Title: All-trans-retinol dehydrogenase [NAD(+)] ADH7 (ADH7) in Homo sapiens

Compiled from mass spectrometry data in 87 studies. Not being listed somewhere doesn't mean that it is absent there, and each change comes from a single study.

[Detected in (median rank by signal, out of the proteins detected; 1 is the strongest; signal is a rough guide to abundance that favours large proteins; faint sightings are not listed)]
  nasal epithelium ALI culture: rank 26 of 4300 (1 study)
  nasal epithelium ALI culture (Homo sapiens with Severe acute respiratory syndrome coronavirus 2): rank 31 of 4300 (1 study)
  air-liquid interface bronchial epithelial cultures (Homo sapiens with Rhinovirus C): rank 72 of 1900 (1 study)
  upper respiratory tract swabs (Homo sapiens with Severe acute respiratory syndrome coronavirus 2): rank 65 of 1200 (1 study)
  nasopharyngeal swab (Homo sapiens with Severe acute respiratory syndrome coronavirus 2): rank 22 of 100 (1 study)
  ocular surface: rank 110 of 1600 (1 study)
  tear fluid: rank 140 of 2100 (8 studies, middle half 120 to 180)
  adrenal gland: rank 240 of 6300 (1 study)
  nasal secretions: rank 130 of 1400 (1 study)
  tumor interstitial fluid: rank 190 of 2200 (1 study)
  tear fluid and conjunctival cells: rank 140 of 1100 (1 study)
  esophagus: rank 220 of 2800 (6 studies, 130 to 1700)
  esophageal epithelium: rank 240 of 2500 (1 study)
  bronchial epithelial cells: rank 300 of 3700 (1 study)
  pheochromocytoma cells: rank 330 of 3600 (1 study)
  saliva (microbial community with Homo sapiens): rank 230 of 1100 (1 study)
  bronchoalveolar lavage fluid: rank 390 of 1800 (3 studies, 130 to 420)
  saliva: rank 310 of 810 (6 studies, 230 to 370)
  anus: rank 660 of 2600 (1 study)
  gingiva: rank 510 of 1400 (1 study)
  VL-17A cells: rank 1000 of 6100 (1 study)
  liver: rank 1000 of 4900 (9 studies, middle half 620 to 1900)
  sputum: rank 650 of 1800 (3 studies, 570 to 1400)
  olfactory mucosa: rank 930 of 3300 (1 study)
  tonsil: rank 1000 of 3600 (2 studies, 450 to 1600)
  HepaRG cells: rank 930 of 2200 (1 study)
  oral squamous cell carcinoma: rank 1400 of 4600 (1 study)
  nasal mucosa: rank 1500 of 4000 (1 study)
  gingival crevicular fluid (Homo sapiens with microbial community): rank 1200 of 2500 (1 study)
  lymph node perfusate: rank 960 of 1500 (1 study)
  peripheral blood leukemia cells: rank 1900 of 5600 (1 study)
  melanoma: rank 2200 of 7300 (1 study)
  CD34+ bone marrow cells: rank 1700 of 4100 (1 study)
  exocrine pancreas parenchyma: rank 2100 of 5900 (1 study)
  oral squamous cell carcinoma tissue: rank 1100 of 1700 (1 study)
  transplanted colon organoids: rank 2200 of 6700 (1 study)
  honeycomb cyst airway: rank 1700 of 3500 (1 study)
  colon organoids: rank 2500 of 7500 (1 study)
  pancreatic stroma: rank 2200 of 5300 (1 study)
  alveolar type 2 epithelial cells: rank 1700 of 2600 (1 study)
  HaCaT cells: rank 2100 of 3900 (1 study)
  hepatocytes: rank 2100 of 3700 (4 studies, 640 to 2100)
  lung tumor: rank 3000 of 6800 (2 studies, 2300 to 3700)
  head and neck squamous cell carcinoma tumor: rank 3500 of 9200 (1 study)
  colon goblet cells: rank 3100 of 6800 (1 study)
  skin: rank 2600 of 4100 (2 studies, 1700 to 3500)
  urinary bladder: rank 2800 of 4600 (1 study)
  cardiac fibroblasts: rank 2700 of 3900 (1 study)
  AML blasts: rank 3100 of 5000 (1 study)
  LS180 cells: rank 5100 of 11000 (1 study)
  HCT116 cells: rank 5500 of 11000 (1 study)

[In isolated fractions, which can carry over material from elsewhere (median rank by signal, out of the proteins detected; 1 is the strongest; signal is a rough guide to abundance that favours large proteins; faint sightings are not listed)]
  bronchoalveolar lavage fluid, depleted of abundant proteins: rank 110 of 1200 (2 studies, 90 to 130)
  salivary pellicle, 3-min pellicle: rank 73 of 470 (1 study)
  gastric mucus, mucus: rank 170 of 970 (1 study)
  salivary pellicle, pellicle: rank 120 of 450 (1 study)

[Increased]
  about 31-33 weeks vs about 20 weeks of gestation [albumin-depleted amniotic fluid from pregnant women]: 1.8× (n=7)
  iPSC 201B7 vs parental dermal fibroblasts [human induced pluripotent stem cells 201B7 vs human dermal fibroblasts HDF1388 in culture]: 2.8× (n=3)
  squamous cell carcinoma vs adenocarcinoma [early-stage non-small cell lung cancer tumours]: 2.7× (n=32)
  day 3 vs day 0 of neuronal induction, 3D culture [human ReNcell neural stem cells differentiated into neurons]: 2.1× (n=2)
  day 8 vs day 0 of neuronal induction, 3D culture [human ReNcell neural stem cells differentiated into neurons]: 2.7× (n=2)
  day 18 vs day 0 of neuronal induction, 3D culture [human ReNcell neural stem cells differentiated into neurons]: 3.4× (n=2)
  100 mM ethanol for 48 h vs untreated [human VL-17A cells (HepG2 derivative overexpressing alcohol dehydrogenase and CYP2E1)]: 1.7× (n=5)

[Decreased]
  TGF-β1 (2 ng/ml, days 7-13) vs untreated, both at day 13 [primary human alveolar type 2 epithelial cells cultured in decellularized human lung slices (newly synthesized proteins)]: quantified only in healthy day 13 (n=4)
  active eosinophilic esophagitis vs controls without active disease [esophageal biopsies from people]: 2× (n=15)
  Barrett's esophagus vs normal esophagus [esophageal biopsies from humans]: 8.4× (n=5)
  eosinophilic esophagitis vs healthy control [esophageal epithelial biopsies from adults]: 1.6× (n=10)
  neoplastic parenchyma vs histologically healthy acinar parenchyma [microdissected parenchymal regions of pancreas from pancreatic ductal adenocarcinoma patients]: 5.9× (n=9)
  hepatocellular carcinoma tumor vs adjacent non-tumor tissue [liver tissue from patients with hepatocellular carcinoma]: 4.3× (n=124)
  lymphocyte-rich hepatocellular carcinoma vs adjacent normal tissue [formalin-fixed paraffin-embedded liver tissue from patients with hepatocellular carcinoma]: 2.4× (n=13)
  0.22 um filtration vs non-processed [stimulated whole saliva pooled from healthy adult volunteers]: 4.9× (n=3)
  retinoic acid in 10% FBS for 6 days vs undifferentiated [human SH-SY5Y neuroblastoma cells]: 1.7× (n=3)